## RABL3 (Rab-like protein 3), Sus scrofa

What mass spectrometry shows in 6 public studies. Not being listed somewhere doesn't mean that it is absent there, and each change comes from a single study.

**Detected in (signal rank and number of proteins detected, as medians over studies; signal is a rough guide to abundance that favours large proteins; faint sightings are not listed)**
• cerebral cortex	#1600 of 4600 (1 study)
• pancreas	#2800 of 6500 (2 studies, 1900 to 3700)
• pancreatic ductal organoids	#3500 of 8300 (1 study)
• lung	#3400 of 6100 (1 study)
• pituitary gland	#4500 of 6400 (1 study)